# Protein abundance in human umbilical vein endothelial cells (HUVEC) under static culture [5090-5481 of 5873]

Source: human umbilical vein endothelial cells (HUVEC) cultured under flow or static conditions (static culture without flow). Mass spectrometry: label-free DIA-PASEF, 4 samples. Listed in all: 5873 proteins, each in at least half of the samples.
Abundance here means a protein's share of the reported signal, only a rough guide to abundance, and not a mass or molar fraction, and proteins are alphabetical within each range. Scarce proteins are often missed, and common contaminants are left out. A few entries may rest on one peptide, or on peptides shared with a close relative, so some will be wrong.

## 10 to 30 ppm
Gene name,Description
ABCB8,Mitochondrial potassium channel ATP-binding subunit
ABL2,Tyrosine-protein kinase ABL2
ABRACL,Costars family protein ABRACL
ADGRG1,Adhesion G-protein coupled receptor G1
ALG13,UDP-N-acetylglucosamine transferase subunit ALG13
ANAPC2,Anaphase-promoting complex subunit 2
ANAPC5,Anaphase-promoting complex subunit 5
ANKLE2,Ankyrin repeat and LEM domain-containing protein 2
AP4E1,AP-4 complex subunit epsilon-1
ARHGEF11,Rho guanine nucleotide exchange factor 11
ATE1,Arginyl-tRNA--protein transferase 1
ATG101,Autophagy-related protein 101
ATP11A,Phospholipid-transporting ATPase IH
B3GAT3,Galactosylgalactosylxylosylprotein 3-beta-glucuronosyltransferase 3
BMP1,Bone morphogenetic protein 1
BMP2K,BMP-2-inducible protein kinase
C15orf40,UPF0235 protein C15orf40
C1orf198,Uncharacterized protein C1orf198
C5orf24,UPF0461 protein C5orf24
CARD11,Caspase recruitment domain-containing protein 11
CCDC51,Mitochondrial potassium channel
CCNB1,G2/mitotic-specific cyclin-B1
CENPB,Major centromere autoantigen B
CHCHD4,Mitochondrial intermembrane space import and assembly protein 40
CKS1B,Cyclin-dependent kinases regulatory subunit 1
CLEC16A,Protein CLEC16A
COL13A1,Collagen alpha-1(XIII) chain
COL2A1,Collagen alpha-1(II) chain
COQ5,"2-methoxy-6-polyprenyl-1,4-benzoquinol methylase, mitochondrial"
COX17,Cytochrome c oxidase copper chaperone
COX7A1,"Cytochrome c oxidase subunit 7A1, mitochondrial"
CRBN,Protein cereblon
CUL7,Cullin-7
DAB2IP,Disabled homolog 2-interacting protein
DGAT1,Diacylglycerol O-acyltransferase 1
ELF1,ETS-related transcription factor Elf-1
ELMOD2,ELMO domain-containing protein 2
EVA1A,Protein eva-1 homolog A
EXT2,Exostosin-2
FAM177A1,Protein FAM177A1
FAM32A,Protein FAM32A
FBXO30,F-box only protein 30
FCHSD1,F-BAR and double SH3 domains protein 1
FKRP,Ribitol 5-phosphate transferase FKRP
GALT,Galactose-1-phosphate uridylyltransferase
GAS2L1,GAS2-like protein 1
GIPC2,PDZ domain-containing protein GIPC2
GLMP,Glycosylated lysosomal membrane protein
GNAI1,Guanine nucleotide-binding protein G(i) subunit alpha-1
GPALPP1,GPALPP motifs-containing protein 1
GPRC5B,G-protein coupled receptor family C group 5 member B
GTF2H4,General transcription factor IIH subunit 4
HECW2,E3 ubiquitin-protein ligase HECW2
HIRA,Protein HIRA
HYKK,Hydroxylysine kinase
ICA1,Islet cell autoantigen 1
ID3,DNA-binding protein inhibitor ID-3
INPP4A,Inositol polyphosphate-4-phosphatase type I A
JUNB,Transcription factor JunB
KANK2,KN motif and ankyrin repeat domain-containing protein 2
KCTD10,BTB/POZ domain-containing adapter for CUL3-mediated RhoA degradation protein 3
KDM2A,Lysine-specific demethylase 2A
KDR,Vascular endothelial growth factor receptor 2
KIF11,Kinesin-like protein KIF11
KIRREL1,Kin of IRRE-like protein 1
KLHL9/KLHL13,Kelch-like protein 9
L2HGDH,"L-2-hydroxyglutarate dehydrogenase, mitochondrial"
LDLR,Low-density lipoprotein receptor
LENG8,Leukocyte receptor cluster member 8
LRWD1,Leucine-rich repeat and WD repeat-containing protein 1
MAK16,Protein MAK16 homolog
MAP3K11,Mitogen-activated protein kinase kinase kinase 11
MARS2,"Methionine--tRNA ligase, mitochondrial"
MCOLN1,Mucolipin-1
MDC1,Mediator of DNA damage checkpoint protein 1
MED12,Mediator of RNA polymerase II transcription subunit 12
MED21,Mediator of RNA polymerase II transcription subunit 21
MED6,Mediator of RNA polymerase II transcription subunit 6
MLYCD,"Malonyl-CoA decarboxylase, mitochondrial"
MRPL53,Large ribosomal subunit protein mL53
MRTFB,Myocardin-related transcription factor B
MT-ND3,NADH-ubiquinone oxidoreductase chain 3
NCOR1,Nuclear receptor corepressor 1
NOCT,Nocturnin
NPR1,Atrial natriuretic peptide receptor 1
NQO2,Ribosyldihydronicotinamide dehydrogenase [quinone]
NUF2,Kinetochore protein Nuf2
OARD1,ADP-ribose glycohydrolase OARD1
ODR4,Protein odr-4 homolog
PACC1,Proton-activated chloride channel
PAFAH2,"Platelet-activating factor acetylhydrolase 2, cytoplasmic"
PALS1,Protein PALS1
PANK1,Pantothenate kinase 1
PBX2,Pre-B-cell leukemia transcription factor 2
PEX6,Peroxisomal ATPase PEX6
PFKFB3,"6-phosphofructo-2-kinase/fructose-2,6-bisphosphatase 3"
PHLDB2,Pleckstrin homology-like domain family B member 2
PIAS1/PIAS2,E3 SUMO-protein ligase PIAS1
PIGN,GPI ethanolamine phosphate transferase 1
PLAT,Tissue-type plasminogen activator
PLEKHG5,Pleckstrin homology domain-containing family G member 5
PNKD,Probable thioesterase PNKD
PNPLA8,Calcium-independent phospholipase A2-gamma
POLD3,DNA polymerase delta subunit 3
POLR2D,DNA-directed RNA polymerase II subunit RPB4
POU2F1,"POU domain, class 2, transcription factor 1"
PPP1R3D,Protein phosphatase 1 regulatory subunit 3D
PPP3CC,Serine/threonine-protein phosphatase 2B catalytic subunit gamma isoform
PPP6R1,Serine/threonine-protein phosphatase 6 regulatory subunit 1
PREX1,"Phosphatidylinositol 3,4,5-trisphosphate-dependent Rac exchanger 1 protein"
PRRC2B,Protein PRRC2B
PRXL2B,Prostamide/prostaglandin F synthase
PRXL2C,Peroxiredoxin-like 2C
PTGR2,Prostaglandin reductase 2
PUS3,tRNA pseudouridine(38/39) synthase
QSOX2,Sulfhydryl oxidase 2
RAB31,Ras-related protein Rab-31
RBM19,Probable RNA-binding protein 19
RGCC,Regulator of cell cycle RGCC
RNF126,E3 ubiquitin-protein ligase RNF126
RNF220,E3 ubiquitin-protein ligase RNF220
SCAF8,SR-related and CTD-associated factor 8
SCARA3,Scavenger receptor class A member 3
SELENOI,Ethanolaminephosphotransferase 1
SH3TC1,SH3 domain and tetratricopeptide repeat-containing protein 1
SIN3B,Paired amphipathic helix protein Sin3b
SLC38A2,Sodium-coupled neutral amino acid symporter 2
SLC4A7,Sodium bicarbonate cotransporter 3
SMC5,Structural maintenance of chromosomes protein 5
SMIM12,Small integral membrane protein 12
SQLE,Squalene monooxygenase
SSH1,Protein phosphatase Slingshot homolog 1
SSH3,Protein phosphatase Slingshot homolog 3
ST3GAL2,"CMP-N-acetylneuraminate-beta-galactosamide-alpha-2,3-sialyltransferase 2"
TAF8,Transcription initiation factor TFIID subunit 8
THOC7,THO complex subunit 7
THUMPD3,tRNA (guanine(6)-N(2))-methyltransferase THUMP3
TINAGL1,Tubulointerstitial nephritis antigen-like
TLE3,Transducin-like enhancer protein 3
TMCO3,Transmembrane and coiled-coil domain-containing protein 3
TMEM14C,Transmembrane protein 14C
TMPPE,Transmembrane protein with metallophosphoesterase domain
TNIP1,TNFAIP3-interacting protein 1
TPST2,Protein-tyrosine sulfotransferase 2
TRAF6,TNF receptor-associated factor 6
TRMT1L,tRNA (guanine(27)-N(2))-dimethyltransferase
TRUB1,Pseudouridylate synthase TRUB1
TUBAL3,Tubulin alpha chain-like 3
UBASH3B,Ubiquitin-associated and SH3 domain-containing protein B
UBE2T,Ubiquitin-conjugating enzyme E2 T
VPS13A,Intermembrane lipid transfer protein VPS13A
VPS26C,Vacuolar protein sorting-associated protein 26C
VPS50,Syndetin
YJU2,Splicing factor YJU2
ZCCHC3,Zinc finger CCHC domain-containing protein 3
ZEB1,Zinc finger E-box-binding homeobox 1
ZGPAT,Zinc finger CCCH-type with G patch domain-containing protein
ZMIZ2,Zinc finger MIZ domain-containing protein 2

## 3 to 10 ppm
Gene,Description
ABCG1,ATP-binding cassette sub-family G member 1
ACVR1,Activin receptor type-1
ADGRF5,Adhesion G protein-coupled receptor F5
AKAP10,"A-kinase anchor protein 10, mitochondrial"
APOBEC3F/APOBEC3D/APOBEC3C,DNA dC->dU-editing enzyme APOBEC-3F
APPL2,DCC-interacting protein 13-beta
AQP1,Aquaporin-1
ARHGAP10,Rho GTPase-activating protein 10
ARL8A,ADP-ribosylation factor-like protein 8A
ARMH3,Armadillo-like helical domain-containing protein 3
ART4,Ecto-ADP-ribosyltransferase 4
ASAP3,"Arf-GAP with SH3 domain, ANK repeat and PH domain-containing protein 3"
BAIAP2,BAR/IMD domain-containing adapter protein 2
BARGIN/PDXP,Bargin
BCL9L,B-cell CLL/lymphoma 9-like protein
BIRC2,Baculoviral IAP repeat-containing protein 2
BMPR2,Bone morphogenetic protein receptor type-2
BST1,ADP-ribosyl cyclase/cyclic ADP-ribose hydrolase 2
C2CD2,C2 domain-containing protein 2
CASP2,Caspase-2
CCDC71L,Coiled-coil domain-containing protein 71L
CCDC9B,Coiled-coil domain-containing protein 9B
CCM2,Cerebral cavernous malformations 2 protein
CD320,CD320 antigen
CDC42EP3,Cdc42 effector protein 3
CDH11,Cadherin-11
CDYL,Chromodomain Y-like protein
CEP43,Centrosomal protein 43
CETN2,Centrin-2
CFAP298,Cilia- and flagella-associated protein 298
CHD8,Chromodomain-helicase-DNA-binding protein 8
CLEC3B,Tetranectin
CLIC2,Chloride intracellular channel protein 2
COG2,Conserved oligomeric Golgi complex subunit 2
COIL,Coilin
CPSF4,Cleavage and polyadenylation specificity factor subunit 4
CRELD1,Protein disulfide isomerase CRELD1
CRTC1,CREB-regulated transcription coactivator 1
CRTC3,CREB-regulated transcription coactivator 3
CSNK1G1,Casein kinase I isoform gamma-1
CUEDC2,CUE domain-containing protein 2
CXCR4,C-X-C chemokine receptor type 4
CYBA,Cytochrome b-245 light chain
CYP1A1,Cytochrome P450 1A1
DCAF11,DDB1- and CUL4-associated factor 11
DCAF16,DDB1- and CUL4-associated factor 16
DCAKD,Dephospho-CoA kinase domain-containing protein
DCTN5,Dynactin subunit 5
DDX28,Probable ATP-dependent RNA helicase DDX28
DDX60,Probable ATP-dependent RNA helicase DDX60
DES,Desmin
DHX33,ATP-dependent RNA helicase DHX33
DMAP1,DNA methyltransferase 1-associated protein 1
DNAJB14,DnaJ homolog subfamily B member 14
DNAJB9,DnaJ homolog subfamily B member 9
DNLZ,DNL-type zinc finger protein
ECD,Protein ecdysoneless homolog
EED,Polycomb protein EED
EHHADH,Peroxisomal bifunctional enzyme
EIF4ENIF1,Eukaryotic translation initiation factor 4E transporter
ELOA,Elongin-A
EPHA4,Ephrin type-A receptor 4
ERCC5,DNA excision repair protein ERCC-5
ESF1,ESF1 homolog
EVI5,Ecotropic viral integration site 5 protein homolog
F8A1,40-kDa huntingtin-associated protein
FADS1,Acyl-CoA (8-3)-desaturase
FAM174B,Membrane protein FAM174B
FBXO28,F-box only protein 28
FEZ2,Fasciculation and elongation protein zeta-2
FKBP14,Peptidyl-prolyl cis-trans isomerase FKBP14
FLT1,Vascular endothelial growth factor receptor 1
FNBP4,Formin-binding protein 4
FURIN,Furin
FZD6,Frizzled-6
GCSH,"Glycine cleavage system H protein, mitochondrial"
GDPD5,Glycerophosphodiester phosphodiesterase domain-containing protein 5
GFER,FAD-linked sulfhydryl oxidase ALR
GGACT,Gamma-glutamylaminecyclotransferase
GK,Glycerol kinase
GLMN,Glomulin
GLUL,Glutamine synthetase
GNE,Bifunctional UDP-N-acetylglucosamine 2-epimerase/N-acetylmannosamine kinase
GPATCH8,G patch domain-containing protein 8
GRAMD4,GRAM domain-containing protein 4
GTF2H1,General transcription factor IIH subunit 1
H1-1,Histone H1.1
HLTF,Helicase-like transcription factor
HMGN5,High mobility group nucleosome-binding domain-containing protein 5
ICE1,Little elongation complex subunit 1
INIP,SOSS complex subunit C
INTS11,Integrator complex subunit 11
IP6K1,Inositol hexakisphosphate kinase 1
IRAK1,Interleukin-1 receptor-associated kinase 1
IRF3,Interferon regulatory factor 3
ITM2B,Integral membrane protein 2B
KATNAL1,Katanin p60 ATPase-containing subunit A-like 1
KBTBD4,Kelch repeat and BTB domain-containing protein 4
KCMF1,E3 ubiquitin-protein ligase KCMF1
KIF3A,Kinesin-like protein KIF3A
KIFAP3,Kinesin-associated protein 3
KLHDC4,Kelch domain-containing protein 4
KLHL42,Kelch-like protein 42
KNTC1,Kinetochore-associated protein 1
KRT8,"Keratin, type II cytoskeletal 8"
KTI12,Protein KTI12 homolog
LAPTM5,Lysosomal-associated transmembrane protein 5
LGALSL,Galectin-related protein
LIMS2,LIM and senescent cell antigen-like-containing domain protein 2
LRCH1,Leucine-rich repeat and calponin homology domain-containing protein 1
LSM14B,Protein LSM14 homolog B
LTV1,Protein LTV1 homolog
MAD2L1,Mitotic spindle assembly checkpoint protein MAD2A
MAP3K3,Mitogen-activated protein kinase kinase kinase 3
MAP3K7,Mitogen-activated protein kinase kinase kinase 7
MAPK11,Mitogen-activated protein kinase 11
MARK2,Serine/threonine-protein kinase MARK2
MAX,Protein max
MBD1,Methyl-CpG-binding domain protein 1
MECOM,Histone-lysine N-methyltransferase MECOM
MED14,Mediator of RNA polymerase II transcription subunit 14
MED24,Mediator of RNA polymerase II transcription subunit 24
MED9,Mediator of RNA polymerase II transcription subunit 9
MEF2A,Myocyte-specific enhancer factor 2A
MEN1,Menin
MET,Hepatocyte growth factor receptor
METTL2A,tRNA N(3)-cytidine methyltransferase METTL2A
MEX3D,RNA-binding protein MEX3D
MICAL3,[F-actin]-monooxygenase MICAL3
MIDEAS,Mitotic deacetylase-associated SANT domain protein
MIEF1,Mitochondrial ribosome and complex I assembly factor AltMIEF1
MLF2,Myeloid leukemia factor 2
MON1B,Vacuolar fusion protein MON1 homolog B
MRPL10,Large ribosomal subunit protein uL10m
MRPS16,Small ribosomal subunit protein bS16m
MTHFR,Methylenetetrahydrofolate reductase (NADPH)
MTMR10,Myotubularin-related protein 10
MTMR14,"Phosphatidylinositol-3,5-bisphosphate 3-phosphatase MTMR14"
MTX2,Metaxin-2
MUC16,Mucin-16
MYCBP2,E3 ubiquitin-protein ligase MYCBP2
MYO18A,Unconventional myosin-XVIIIa
NANP,N-acylneuraminate-9-phosphatase
NFAT5,Nuclear factor of activated T-cells 5
NFKBIE,NF-kappa-B inhibitor epsilon
NHEJ1,Non-homologous end-joining factor 1
NR2C2,Nuclear receptor subfamily 2 group C member 2
NRBF2,Nuclear receptor-binding factor 2
NT5DC1,5'-nucleotidase domain-containing protein 1
NUDT18,8-oxo-dGDP phosphatase NUDT18
NUMBL,Numb-like protein
ORMDL3,ORM1-like protein 3
PCDH12,Protocadherin-12
PDE4D,"3',5'-cyclic-AMP phosphodiesterase 4D"
PGGHG,Protein-glucosylgalactosylhydroxylysine glucosidase
PHACTR2,Phosphatase and actin regulator 2
PHIP,PH-interacting protein
PLCG2,"1-phosphatidylinositol 4,5-bisphosphate phosphodiesterase gamma-2"
PLD2,Phospholipase D2
PLEKHM2,Pleckstrin homology domain-containing family M member 2
PPIL2,RING-type E3 ubiquitin-protein ligase PPIL2
PPP1R13B,Apoptosis-stimulating of p53 protein 1
PRKAB2,5'-AMP-activated protein kinase subunit beta-2
PRKCI,Protein kinase C iota type
RABGEF1,Rab5 GDP/GTP exchange factor
RBBP6,E3 ubiquitin-protein ligase RBBP6
RBM6,RNA-binding protein 6
RBPJ,Recombining binding protein suppressor of hairless
REL,Proto-oncogene c-Rel
RFC1,Replication factor C subunit 1
RGL2,Ral guanine nucleotide dissociation stimulator-like 2
RIOK1,Serine/threonine-protein kinase RIO1
RIT1,GTP-binding protein Rit1
RMC1,Regulator of MON1-CCZ1 complex
RNF11,RING finger protein 11
RNF113A,E3 ubiquitin-protein ligase RNF113A
RPP25,Ribonuclease P protein subunit p25
RPP40,Ribonuclease P protein subunit p40
RPRD2,Regulation of nuclear pre-mRNA domain-containing protein 2
RPS6KA5,Ribosomal protein S6 kinase alpha-5
SAMD4A,Protein Smaug homolog 1
SAMD4B,Protein Smaug homolog 2
SEC61G,Protein transport protein Sec61 subunit gamma
SEL1L3,Protein sel-1 homolog 3
SEMA3F,Semaphorin-3F
SEMA6B,Semaphorin-6B
SH2B3,SH2B adapter protein 3
SH3BP2,SH3 domain-binding protein 2
SIRT6,NAD-dependent protein deacylase sirtuin-6
SLC12A7,Solute carrier family 12 member 7
SLC12A9,Solute carrier family 12 member 9
SLC1A4,Neutral amino acid transporter A
SLC25A19,Mitochondrial thiamine pyrophosphate carrier
SLC35B1,Solute carrier family 35 member B1
SLC7A5,Large neutral amino acids transporter small subunit 1
SLMAP,Sarcolemmal membrane-associated protein
SLU7,Pre-mRNA-splicing factor SLU7
SMAD3,Mothers against decapentaplegic homolog 3
SMG8,Nonsense-mediated mRNA decay factor SMG8
SP1,Transcription factor Sp1
SRBD1,S1 RNA-binding domain-containing protein 1
SRP19,Signal recognition particle 19 kDa protein
SRR,Serine racemase
ST3GAL6,"Type 2 lactosamine alpha-2,3-sialyltransferase"
STX18,Syntaxin-18
SULT1C4,Sulfotransferase 1C4
TAF10,Transcription initiation factor TFIID subunit 10
TAF4,Transcription initiation factor TFIID subunit 4
TBC1D20,TBC1 domain family member 20
TDP2,Tyrosyl-DNA phosphodiesterase 2
TELO2,Telomere length regulation protein TEL2 homolog
TFE3,Transcription factor E3
TMCC1,Transmembrane and coiled-coil domains protein 1
TMEM222,Transmembrane protein 222
TMEM59,Transmembrane protein 59
TNFRSF10D,Tumor necrosis factor receptor superfamily member 10D
TRIM27,Zinc finger protein RFP
TRPM4,Transient receptor potential cation channel subfamily M member 4
TSPYL5,Testis-specific Y-encoded-like protein 5
TTC21B,Tetratricopeptide repeat protein 21B
TUBGCP4,Gamma-tubulin complex component 4
UBR2,E3 ubiquitin-protein ligase UBR2
UNC13B,Protein unc-13 homolog B
UPF3B,Regulator of nonsense transcripts 3B
UQCC5,Ubiquinol-cytochrome c reductase complex assembly factor 5
VARS2,"Valine--tRNA ligase, mitochondrial"
WBP4,WW domain-binding protein 4
WDR47,WD repeat-containing protein 47
WDR74,WD repeat-containing protein 74
XPC,DNA repair protein complementing XP-C cells
YPEL5,Protein yippee-like 5
ZMYM4,Zinc finger MYM-type protein 4
ZNF787,Zinc finger protein 787
ZNF830,Zinc finger protein 830